Mitochondrial transcription rescue factor 1 (Mtres1), Rattus norvegicus

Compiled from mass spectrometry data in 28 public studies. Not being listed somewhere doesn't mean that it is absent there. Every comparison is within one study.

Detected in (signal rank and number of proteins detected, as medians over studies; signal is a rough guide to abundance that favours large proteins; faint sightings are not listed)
• heart	rank 1400 of 4300 (6 studies, 1100 to 1900)
• cerebral cortex	rank 1400 of 3900 (1 study)
• kidney tubules	rank 1800 of 5900 (1 study)
• glomerulus	rank 2100 of 6200 (1 study)
• atrial cardiomyocytes	rank 1900 of 4400 (1 study)
• medial prefrontal cortex	rank 2000 of 4500 (1 study)
• testis	rank 2400 of 5600 (1 study)
• spinal cord	rank 2900 of 6700 (2 studies, 1700 to 4000)
• heart left ventricle	rank 2100 of 3300 (2 studies, 1600 to 2500)
• cerebellar white matter	rank 2500 of 4900 (1 study)
• cardiomyocytes	rank 2300 of 4000 (1 study)
• kidney	rank 3200 of 7300 (3 studies, 2600 to 4200)
• liver	rank 2400 of 4100 (1 study)
• nucleus accumbens	rank 2900 of 5900 (2 studies, 2900 to 3000)
• cerebellum molecular layer	rank 3100 of 5100 (1 study)
• hippocampus	rank 4200 of 8000 (3 studies, 2800 to 4400)
• bone marrow mesenchymal stromal cells	rank 4200 of 7300 (1 study)
• cultured neuronal cells	rank 3900 of 6300 (1 study)
• neurointermediate lobe of pituitary	rank 4200 of 6800 (1 study)
• INS-1E cells	rank 6700 of 10000 (1 study)

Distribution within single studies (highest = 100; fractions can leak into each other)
• testis 100, kidney 86, skeletal muscle 60, lung 30

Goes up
• angiotumoroids of primary rat breast tumor cells co-cultured with adipose-derived microvascular fragments in low-attachment culture vs spheroids of rat adipose-derived microvascular fragments grown in low-attachment culture; angiotumoroid (tumor cells plus microvascular fragments) vs microvascular fragment spheroid: 1.8× (n=4)

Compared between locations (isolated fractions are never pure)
• Rattus norvegicus; lung vs kidney: 3.1× lower (n=4)